# CKA4, Casein kinase II subunit alpha-4, chloroplastic in Arabidopsis thaliana

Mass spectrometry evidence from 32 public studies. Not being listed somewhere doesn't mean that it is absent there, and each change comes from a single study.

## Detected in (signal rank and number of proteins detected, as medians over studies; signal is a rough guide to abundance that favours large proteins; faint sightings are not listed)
mature pollen — rank 970 of 3700 (1 study)
cultured cells — rank 1400 of 3500 (3 studies, 1200 to 3400)
cell suspension culture — rank 1700 of 4800 (1 study)
root — rank 2300 of 6600 (5 studies, 780 to 3700)
shoot — rank 2000 of 4400 (5 studies, 1400 to 4100)
leaf epidermis — rank 1900 of 3700 (1 study)
seedling — rank 2300 of 4700 (7 studies, 810 to 3700)
whole plant — rank 2400 of 4600 (5 studies, 1900 to 4700)
leaf — rank 2300 of 4300 (1 study)
rosette — rank 2500 of 3800 (3 studies, 1100 to 2800)
seed — rank 4500 of 7800 (1 study)

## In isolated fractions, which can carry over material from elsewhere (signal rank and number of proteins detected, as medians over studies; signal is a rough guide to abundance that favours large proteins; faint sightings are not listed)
cell suspension culture, soluble fraction — rank 1200 of 6000 (1 study)

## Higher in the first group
phosphate vs phosphate-starved — Arabidopsis thaliana suspension cell cultures — 1.5× (n=4)
phosphite vs phosphate-starved — Arabidopsis thaliana suspension cell cultures — 1.5× (n=4)

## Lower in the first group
Cvi-0 vs Col-0, imbibed seeds, monosomal fraction — seeds of Arabidopsis thaliana accession Cvi-0 vs seeds of Arabidopsis thaliana accession Col-0 — 4.4× (n=3)
heterozygous uS10c deletion vs wild type — 3-day-old Arabidopsis thaliana seedlings — 2.8× (n=3)
bpg2 mutant with heterozygous uS10c deletion vs wild type — 3-day-old Arabidopsis thaliana seedlings — 2.7× (n=3)
150 mM NaCl for 2 days vs untreated, in Col-0 — seedlings of Arabidopsis thaliana Col-0 — 1.6× (n=3)
nitrogen starvation vs control with nitrogen — Arabidopsis thaliana Col-0 plants — 3.2× (n=4)
nitrogen starvation vs control with nitrogen, in atg5 knockout — Arabidopsis thaliana plants — 2× (n=4)
nitrogen starvation vs control with nitrogen, in atg7 knockout — Arabidopsis thaliana plants — 3.3× (n=4)
nitrogen starvation vs control with nitrogen, in atg8 nine-gene mutant — Arabidopsis thaliana plants — 2.8× (n=4)

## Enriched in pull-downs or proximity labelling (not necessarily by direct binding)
TurboID-ROP6 pull-down vs TurboID-YFP alone, both IAA-treated — streptavidin pull-downs from 7-day-old Arabidopsis thaliana seedlings expressing TurboID-Venus-ROP6 vs streptavidin pull-downs from 7-day-old Arabidopsis thaliana seedlings expressing TurboID-YFP — 4.6× (n=3)
5PCP-InsP5 bead pull-down vs control beads — shoots of 3-week-old Arabidopsis thaliana seedlings — quantified only in InsP7 analog beads (n=2)